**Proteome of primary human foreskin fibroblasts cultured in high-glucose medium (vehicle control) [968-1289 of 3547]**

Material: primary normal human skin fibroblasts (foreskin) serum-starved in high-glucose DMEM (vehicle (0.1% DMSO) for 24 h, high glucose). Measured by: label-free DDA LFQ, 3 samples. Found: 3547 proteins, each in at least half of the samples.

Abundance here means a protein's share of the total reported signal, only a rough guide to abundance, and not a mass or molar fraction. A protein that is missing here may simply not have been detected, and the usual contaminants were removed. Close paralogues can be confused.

• Sorting nexin-3 (SNX3): 0.014%
• Apoptosis inhibitor 5 (API5): 0.014%
• Cytochrome c oxidase subunit 5A, mitochondrial (COX5A): 0.014%
• Acidic leucine-rich nuclear phosphoprotein 32 family member A (ANP32A): 0.014%
• Tripeptidyl-peptidase 1 (TPP1): 0.014%
• Coiled-coil domain-containing protein 80 (CCDC80): 0.014%
• Tricarboxylate transport protein, mitochondrial (SLC25A1): 0.014%
• Mitochondrial 2-oxoglutarate/malate carrier protein (SLC25A11): 0.014%
• Reversion-inducing cysteine-rich protein with Kazal motifs (RECK): 0.014%
• Cytoplasmic aconitate hydratase (ACO1): 0.014%
• Importin subunit alpha-3 (KPNA4): 0.014%
• Vasorin (VASN): 0.014%
• Mitochondrial adenyl nucleotide antiporter SLC25A24 (SLC25A24): 0.014%
• Eukaryotic translation initiation factor 3 subunit K (EIF3K): 0.014%
• Alpha-adducin (ADD1): 0.014%
• Signal recognition particle subunit SRP54 (SRP54): 0.014%
• ATP synthase F(0) complex subunit f, mitochondrial (ATP5MF): 0.014%
• Poly(U)-binding-splicing factor PUF60 (PUF60): 0.014%
• Chromobox protein homolog 3 (CBX3): 0.014%
• Complement component 1 Q subcomponent-binding protein, mitochondrial (C1QBP): 0.014%
• Voltage-gated monoatomic cation channel TMEM109 (TMEM109): 0.014%
• Importin-4 (IPO4): 0.014%
• Sorting nexin-6 (SNX6): 0.014%
• SUMO-activating enzyme subunit 1 (SAE1): 0.014%
• Cathepsin Z (CTSZ): 0.014%
• Signal peptidase complex subunit 2 (SPCS2): 0.014%
• Hypoxanthine-guanine phosphoribosyltransferase (HPRT1): 0.014%
• Thyroid hormone receptor-associated protein 3 (THRAP3): 0.014%
• Isoleucine--tRNA ligase, mitochondrial (IARS2): 0.014%
• Heterogeneous nuclear ribonucleoprotein A/B (HNRNPAB): 0.014%
• rRNA 2'-O-methyltransferase fibrillarin (FBL): 0.014%
• Platelet-activating factor acetylhydrolase IB subunit alpha2 (PAFAH1B2): 0.014%
• Protein transport protein Sec61 subunit beta (SEC61B): 0.014%
• PDZ and LIM domain protein 4 (PDLIM4): 0.014%
• Glutathione S-transferase Mu 2 (GSTM2): 0.014%
• FACT complex subunit SSRP1 (SSRP1): 0.014%
• Protein mago nashi homolog 2 (MAGOHB): 0.014%
• Very long chain fatty acid elongase 1 (ELOVL1): 0.014%
• CD63 antigen (CD63): 0.014%
• Endoglin (ENG): 0.014%
• Protein disulfide-isomerase TMX3 (TMX3): 0.013%
• cAMP-dependent protein kinase catalytic subunit alpha (PRKACA): 0.013%
• Glutathione reductase, mitochondrial (GSR): 0.013%
• Synaptopodin-2 (SYNPO2): 0.013%
• COP9 signalosome complex subunit 1 (GPS1): 0.013%
• Splicing factor U2AF 35 kDa subunit (U2AF1/U2AF1L4): 0.013%
• Neuropilin-1 (NRP1): 0.013%
• Dynein light chain roadblock-type 1 (DYNLRB1/DYNLRB2): 0.013%
• Emerin (EMD): 0.013%
• cAMP-dependent protein kinase type II-alpha regulatory subunit (PRKAR2A): 0.013%
• DNA replication licensing factor MCM5 (MCM5): 0.013%
• E3 UFM1-protein ligase 1 (UFL1): 0.013%
• SUMO-activating enzyme subunit 2 (UBA2): 0.013%
• DNA replication licensing factor MCM7 (MCM7): 0.013%
• Probable glutathione peroxidase 8 (GPX8): 0.013%
• TAR DNA-binding protein 43 (TARDBP): 0.013%
• ATP synthase peripheral stalk subunit d, mitochondrial (ATP5PD): 0.013%
• Protein Wnt-5a (WNT5A): 0.013%
• Paxillin (PXN): 0.013%
• Glyoxylate reductase/hydroxypyruvate reductase (GRHPR): 0.013%
• Ras GTPase-activating-like protein IQGAP3 (IQGAP3): 0.013%
• Ribonucleoside-diphosphate reductase large subunit (RRM1): 0.013%
• Glycogen phosphorylase, liver form (PYGL): 0.013%
• Translocator protein (TSPO): 0.013%
• Serine/arginine repetitive matrix protein 2 (SRRM2): 0.013%
• PAT complex subunit CCDC47 (CCDC47): 0.013%
• La-related protein 1 (LARP1): 0.013%
• Lysosome-associated membrane glycoprotein 2 (LAMP2): 0.013%
• DNA replication licensing factor MCM6 (MCM6): 0.013%
• Cytoplasmic dynein 1 intermediate chain 2 (DYNC1I2): 0.013%
• Splicing factor 3A subunit 3 (SF3A3): 0.013%
• Endophilin-A2 (SH3GL1): 0.013%
• Glutathione S-transferase kappa 1 (GSTK1): 0.013%
• Dystonin (DST): 0.013%
• Peptidyl-prolyl cis-trans isomerase FKBP3 (FKBP3): 0.013%
• PALM2-AKAP2 fusion protein (PALM2AKAP2): 0.013%
• Importin-9 (IPO9): 0.013%
• Single-stranded DNA-binding protein, mitochondrial (SSBP1): 0.013%
• Xaa-Pro aminopeptidase 1 (XPNPEP1): 0.013%
• Lysosome membrane protein 2 (SCARB2): 0.013%
• Exportin-T (XPOT): 0.013%
• Procollagen galactosyltransferase 1 (COLGALT1): 0.013%
• Transcription factor BTF3 (BTF3): 0.013%
• SPARC (SPARC): 0.013%
• EH domain-containing protein 4 (EHD4): 0.013%
• HLA class I histocompatibility antigen, A alpha chain (HLA-A): 0.013%
• Insulin-like growth factor 2 mRNA-binding protein 2 (IGF2BP2): 0.013%
• Caprin-1 (CAPRIN1): 0.013%
• U1 small nuclear ribonucleoprotein 70 kDa (SNRNP70): 0.013%
• ATP-dependent RNA helicase DHX30 (DHX30): 0.013%
• 2',3'-cyclic-nucleotide 3'-phosphodiesterase (CNP): 0.013%
• Glypican-1 (GPC1): 0.012%
• S-phase kinase-associated protein 1 (SKP1): 0.012%
• Cleavage and polyadenylation specificity factor subunit 6 (CPSF6): 0.012%
• Probable ATP-dependent RNA helicase DDX46 (DDX46): 0.012%
• Protein TFG (TFG): 0.012%
• 3-hydroxyisobutyrate dehydrogenase, mitochondrial (HIBADH): 0.012%
• CD99 antigen (CD99): 0.012%
• Sulfide:quinone oxidoreductase, mitochondrial (SQOR): 0.012%
• PRA1 family protein 2 (PRAF2): 0.012%
• Neutral amino acid transporter B(0) (SLC1A5): 0.012%
• Protein SGT1 homolog (SUGT1): 0.012%
• Dihydrolipoyllysine-residue acetyltransferase component of pyruvate dehydrogenase complex, mitochondrial (DLAT): 0.012%
• Long-chain-fatty-acid--CoA ligase 4 (ACSL4): 0.012%
• Serpin B8 (SERPINB8): 0.012%
• RNA-binding protein RO60 (RO60): 0.012%
• GMP synthase [glutamine-hydrolyzing] (GMPS): 0.012%
• Biliverdin reductase A (BLVRA): 0.012%
• Eukaryotic translation initiation factor 3 subunit H (EIF3H): 0.012%
• FACT complex subunit SPT16 (SUPT16H): 0.012%
• ADP-ribosylation factor-like protein 1 (ARL1): 0.012%
• Procollagen C-endopeptidase enhancer 1 (PCOLCE): 0.012%
• Serrate RNA effector molecule homolog (SRRT): 0.012%
• Lon protease homolog, mitochondrial (LONP1): 0.012%
• Sideroflexin-1 (SFXN1): 0.012%
• E3 SUMO-protein ligase RanBP2 (RANBP2): 0.012%
• Sec1 family domain-containing protein 1 (SCFD1): 0.012%
• 26S proteasome non-ATPase regulatory subunit 14 (PSMD14): 0.012%
• Transforming growth factor beta-1-induced transcript 1 protein (TGFB1I1): 0.012%
• Ubiquitin-conjugating enzyme E2 D3 (UBE2D3/UBE2D2): 0.012%
• Cytochrome c oxidase subunit NDUFA4 (NDUFA4): 0.012%
• Eukaryotic translation initiation factor 4B (EIF4B): 0.012%
• Golgin subfamily A member 3 (GOLGA3): 0.012%
• RNA-binding protein FXR1 (FXR1): 0.012%
• DNA topoisomerase 2-beta (TOP2B): 0.012%
• Mannosyl-oligosaccharide glucosidase (MOGS): 0.012%
• Eukaryotic translation initiation factor 3 subunit G (EIF3G): 0.012%
• Glycylpeptide N-tetradecanoyltransferase 1 (NMT1): 0.012%
• Ubiquitin-fold modifier 1 (UFM1): 0.012%
• Ras-related protein Rab-8A (RAB8A): 0.012%
• Nardilysin (NRDC): 0.012%
• Flavin reductase (NADPH) (BLVRB): 0.012%
• Vacuolar protein sorting-associated protein 29 (VPS29): 0.012%
• CAAX prenyl protease 1 homolog (ZMPSTE24): 0.012%
• Quinone oxidoreductase (CRYZ): 0.012%
• Latent-transforming growth factor beta-binding protein 2 (LTBP2): 0.012%
• Metalloproteinase inhibitor 1 (TIMP1): 0.012%
• Beta-2-syntrophin (SNTB2): 0.012%
• CCHC-type zinc finger nucleic acid binding protein (CNBP): 0.012%
• Signal recognition particle receptor subunit alpha (SRPRA): 0.011%
• Phenylalanine--tRNA ligase alpha subunit (FARSA): 0.011%
• Programmed cell death protein 6 (PDCD6): 0.011%
• Unconventional myosin-Id (MYO1D): 0.011%
• CAP-Gly domain-containing linker protein 1 (CLIP1): 0.011%
• C-terminal-binding protein 2 (CTBP2): 0.011%
• Glyoxalase domain-containing protein 4 (GLOD4): 0.011%
• Inverted formin-2 (INF2): 0.011%
• Pyridoxal kinase (PDXK): 0.011%
• Pyruvate dehydrogenase E1 component subunit alpha, somatic form, mitochondrial (PDHA1): 0.011%
• Nucleolar protein 56 (NOP56): 0.011%
• BOS complex subunit NCLN (NCLN): 0.011%
• Fatty acid-binding protein 5 (FABP5): 0.011%
• Signal recognition particle subunit SRP72 (SRP72): 0.011%
• Pre-mRNA-processing factor 6 (PRPF6): 0.011%
• Mitotic checkpoint protein BUB3 (BUB3): 0.011%
• Adapter molecule crk (CRK): 0.011%
• General transcription factor II-I (GTF2I): 0.011%
• Phosphatidylinositol transfer protein beta isoform (PITPNB): 0.011%
• COP9 signalosome complex subunit 6 (COPS6): 0.011%
• Structural maintenance of chromosomes protein 1A (SMC1A): 0.011%
• Apoptosis regulator BAX (BAX): 0.011%
• Small ubiquitin-related modifier 2 (SUMO2): 0.011%
• Signal transducer and activator of transcription 3 (STAT3): 0.011%
• Procollagen-lysine,2-oxoglutarate 5-dioxygenase 2 (PLOD2): 0.011%
• N(G),N(G)-dimethylarginine dimethylaminohydrolase 1 (DDAH1): 0.011%
• Oligoribonuclease, mitochondrial (REXO2): 0.011%
• Prolyl endopeptidase (PREP): 0.011%
• Protein mono-ADP-ribosyltransferase PARP4 (PARP4): 0.011%
• Histone H2A.V (H2AZ2/H2AZ1): 0.011%
• Fibrillin-1 (FBN1): 0.011%
• RNA-binding protein EWS (EWSR1): 0.011%
• Bcl-2-associated transcription factor 1 (BCLAF1): 0.011%
• Eukaryotic translation initiation factor 4E (EIF4E): 0.011%
• Superoxide dismutase [Mn], mitochondrial (SOD2): 0.011%
• Double-stranded RNA-specific adenosine deaminase (ADAR): 0.011%
• Glutathione synthetase (GSS): 0.011%
• Extracellular sulfatase Sulf-1 (SULF1): 0.011%
• Protein phosphatase methylesterase 1 (PPME1): 0.011%
• Thymidylate kinase (DTYMK): 0.011%
• Lanosterol synthase (LSS): 0.011%
• Sorting nexin-2 (SNX2): 0.011%
• OCIA domain-containing protein 1 (OCIAD1): 0.011%
• Acireductone dioxygenase (ADI1): 0.011%
• NADH dehydrogenase [ubiquinone] flavoprotein 1, mitochondrial (NDUFV1): 0.011%
• Nuclear protein localization protein 4 homolog (NPLOC4): 0.011%
• Apoptosis-associated speck-like protein containing a CARD (PYCARD): 0.011%
• DNA replication licensing factor MCM2 (MCM2): 0.011%
• Receptor expression-enhancing protein 5 (REEP5): 0.011%
• Large ribosomal subunit protein uL29 (RPL35): 0.011%
• Ras-related protein Ral-B (RALB): 0.011%
• 26S proteasome non-ATPase regulatory subunit 9 (PSMD9): 0.011%
• Protein O-mannosyl-transferase TMTC3 (TMTC3): 0.011%
• Prolyl endopeptidase FAP (FAP): 0.011%
• Tubulin-specific chaperone D (TBCD): 0.011%
• Unconventional myosin-XVIIIa (MYO18A): 0.011%
• Interferon-induced, double-stranded RNA-activated protein kinase (EIF2AK2): 0.011%
• Thioredoxin domain-containing protein 17 (TXNDC17): 0.011%
• Signal recognition particle 14 kDa protein (SRP14): 0.011%
• Muscleblind-like protein 1 (MBNL1): 0.011%
• Cytochrome b5 (CYB5A): 0.011%
• NSFL1 cofactor p47 (NSFL1C): 0.01%
• Uroporphyrinogen decarboxylase (UROD): 0.01%
• Polyadenylate-binding protein 4 (PABPC4): 0.01%
• Gremlin-1 (GREM1): 0.01%
• Protein disulfide-isomerase A5 (PDIA5): 0.01%
• Peptidyl-prolyl cis-trans isomerase FKBP4 (FKBP4): 0.01%
• Ubiquilin-1 (UBQLN1): 0.01%
• Laminin subunit gamma-1 (LAMC1): 0.01%
• Actin-related protein 2/3 complex subunit 1A (ARPC1A): 0.01%
• Stomatin (STOM): 0.01%
• SUMO-conjugating enzyme UBC9 (UBE2I): 0.01%
• Protein canopy homolog 2 (CNPY2): 0.01%
• DnaJ homolog subfamily A member 1 (DNAJA1): 0.01%
• Dehydrogenase/reductase SDR family member 4 (DHRS4): 0.01%
• Farnesyl pyrophosphate synthase (FDPS): 0.01%
• Lysosomal acid glucosylceramidase (GBA1): 0.01%
• Choline-phosphate cytidylyltransferase A (PCYT1A): 0.01%
• Pre-B-cell leukemia transcription factor-interacting protein 1 (PBXIP1): 0.01%
• Eukaryotic translation initiation factor 2A (EIF2A): 0.01%
• Ataxin-10 (ATXN10): 0.01%
• Transmembrane protein 33 (TMEM33): 0.01%
• Vesicle-associated membrane protein 3 (VAMP3): 0.01%
• S-adenosylhomocysteine hydrolase-like protein 1 (AHCYL1): 0.01%
• DAZ-associated protein 1 (DAZAP1): 0.01%
• Acyl-coenzyme A thioesterase 9, mitochondrial (ACOT9): 0.01%
• Succinate--CoA ligase [GDP-forming] subunit beta, mitochondrial (SUCLG2): 0.01%
• Succinate--CoA ligase [ADP-forming] subunit beta, mitochondrial (SUCLA2): 0.01%
• Prolyl 3-hydroxylase 3 (P3H3): 0.01%
• Plasma membrane calcium-transporting ATPase 1 (ATP2B1): 0.01%
• NADH dehydrogenase [ubiquinone] 1 alpha subcomplex subunit 9, mitochondrial (NDUFA9): 0.01%
• LIM and cysteine-rich domains protein 1 (LMCD1): 0.01%
• Enhancer of mRNA-decapping protein 4 (EDC4): 0.01%
• Signal peptide peptidase (HM13): 0.01%
• Double-stranded RNA-binding protein Staufen homolog 1 (STAU1): 0.01%
• Laminin subunit beta-2 (LAMB2): 0.01%
• Ras-related protein Rab-3B (RAB3B): 0.01%
• Thioredoxin-related transmembrane protein 1 (TMX1): 0.0099%
• Gamma-adducin (ADD3): 0.0099%
• Apoptosis-inducing factor 1, mitochondrial (AIFM1): 0.0099%
• Delta(3,5)-Delta(2,4)-dienoyl-CoA isomerase, mitochondrial (ECH1): 0.0099%
• ATPase GET3 (GET3): 0.0099%
• DnaJ homolog subfamily B member 11 (DNAJB11): 0.0099%
• Protein transport protein Sec61 subunit gamma (SEC61G): 0.0099%
• Translocating chain-associated membrane protein 1 (TRAM1): 0.0099%
• ATP-dependent RNA helicase DDX19A (DDX19A/DDX19B): 0.0099%
• 28 kDa heat- and acid-stable phosphoprotein (PDAP1): 0.0098%
• Phosphoribosylformylglycinamidine synthase (PFAS): 0.0098%
• Vacuolar protein sorting-associated protein VTA1 homolog (VTA1): 0.0098%
• Prefoldin subunit 5 (PFDN5): 0.0098%
• Ras-related protein Rab-34 (RAB34): 0.0098%
• Ras-related protein Rab-21 (RAB21): 0.0098%
• ADP-ribosylation factor 6 (ARF6): 0.0097%
• NADH dehydrogenase [ubiquinone] iron-sulfur protein 3, mitochondrial (NDUFS3): 0.0097%
• Heat shock protein 75 kDa, mitochondrial (TRAP1): 0.0097%
• Myosin light chain 1/3, skeletal muscle isoform (MYL1/MYL3): 0.0097%
• Aflatoxin B1 aldehyde reductase member 2 (AKR7A2): 0.0097%
• U1 small nuclear ribonucleoprotein A (SNRPA): 0.0097%
• COP9 signalosome complex subunit 7a (COPS7A): 0.0097%
• Thyroid receptor-interacting protein 6 (TRIP6): 0.0097%
• AP-3 complex subunit mu-1 (AP3M1): 0.0097%
• Latexin (LXN): 0.0097%
• Stromal cell-derived factor 1 (CXCL12): 0.0096%
• FAS-associated factor 2 (FAF2): 0.0096%
• Importin subunit alpha-7 (KPNA6/KPNA5): 0.0096%
• Putative protein-lysine deacylase ABHD14B (ABHD14B): 0.0096%
• Overexpressed in colon carcinoma 1 protein (OCC1): 0.0096%
• CCR4-NOT transcription complex subunit 1 (CNOT1): 0.0096%
• Hepatocyte growth factor-regulated tyrosine kinase substrate (HGS): 0.0095%
• AMP deaminase 2 (AMPD2): 0.0095%
• ATP synthase F(0) complex subunit g, mitochondrial (ATP5MG): 0.0095%
• GTP:AMP phosphotransferase AK3, mitochondrial (AK3): 0.0095%
• Fibulin-2 (FBLN2): 0.0095%
• Translocation protein SEC63 homolog (SEC63): 0.0095%
• Phosphatidylinositol-3-phosphatase SAC1 (SACM1L): 0.0094%
• Malignant T-cell-amplified sequence 1 (MCTS1): 0.0094%
• Deoxyuridine 5'-triphosphate nucleotidohydrolase, mitochondrial (DUT): 0.0094%
• 2-hydroxyacyl-CoA lyase 2 (ILVBL): 0.0094%
• Dolichyl-diphosphooligosaccharide--protein glycosyltransferase subunit STT3B (STT3B): 0.0094%
• Peptidyl-prolyl cis-trans isomerase FKBP2 (FKBP2): 0.0094%
• Protein diaphanous homolog 1 (DIAPH1): 0.0093%
• ER membrane protein complex subunit 1 (EMC1): 0.0093%
• Extended synaptotagmin-2 (ESYT2): 0.0093%
• Magnesium-dependent phosphatase 1 (NEDD8-MDP1): 0.0093%
• Enoyl-CoA delta isomerase 2 (ECI2): 0.0093%
• Transmembrane emp24 domain-containing protein 2 (TMED2): 0.0093%
• Fatty acid-binding protein, heart (FABP3): 0.0093%
• Nuclear pore complex protein Nup205 (NUP205): 0.0093%
• Casein kinase II subunit alpha (CSNK2A1/CSNK2A3): 0.0093%
• Proteasome inhibitor PI31 subunit (PSMF1): 0.0093%
• Syntaxin-binding protein 3 (STXBP3): 0.0093%
• Dual specificity mitogen-activated protein kinase kinase 3 (MAP2K3): 0.0093%
• Protein NDRG1 (NDRG1): 0.0093%
• Torsin-1A-interacting protein 1 (TOR1AIP1): 0.0093%
• Glia maturation factor beta (GMFB): 0.0093%
• DNA repair protein RAD50 (RAD50): 0.0093%
• Rho-associated protein kinase 2 (ROCK2): 0.0093%
• Leukocyte elastase inhibitor (SERPINB1): 0.0092%
• AP-2 complex subunit sigma (AP2S1): 0.0092%
• EF-hand domain-containing protein D2 (EFHD2): 0.0092%
• Serine/threonine-protein phosphatase 2A 55 kDa regulatory subunit B alpha isoform (PPP2R2A): 0.0092%
• V-type proton ATPase subunit d 1 (ATP6V0D1): 0.0092%
• Cytochrome b5 type B (CYB5B): 0.0092%
• Ubiquitin carboxyl-terminal hydrolase 7 (USP7): 0.0092%
• Putative RNA-binding protein Luc7-like 2 (LUC7L2): 0.0091%
• Cell division cycle 5-like protein (CDC5L): 0.0091%
• Protein enabled homolog (ENAH): 0.0091%
• Glutathione S-transferase 3, mitochondrial (MGST3): 0.0091%
• Nucleoredoxin (NXN): 0.0091%
• Methionine adenosyltransferase 2 subunit beta (MAT2B): 0.0091%
• Filamin-binding LIM protein 1 (FBLIM1): 0.0091%
• Golgi reassembly-stacking protein 2 (GORASP2): 0.0091%
• eIF5-mimic protein 1 (BZW2): 0.009%
• Serine/threonine-protein phosphatase 2A activator (PTPA): 0.009%
• Methanethiol oxidase (SELENBP1): 0.009%
• Trophoblast glycoprotein (TPBG): 0.009%
• Progranulin (GRN): 0.009%
• Stimulator of interferon genes protein (STING1): 0.009%
• NADPH--cytochrome P450 reductase (POR): 0.0089%
• N-acetylglucosamine-6-sulfatase (GNS): 0.0089%
• Signal transducing adapter molecule 1 (STAM): 0.0089%
• High mobility group protein HMG-I/HMG-Y (HMGA1): 0.0089%
• Aminoacyl tRNA synthase complex-interacting multifunctional protein 2 (AIMP2): 0.0089%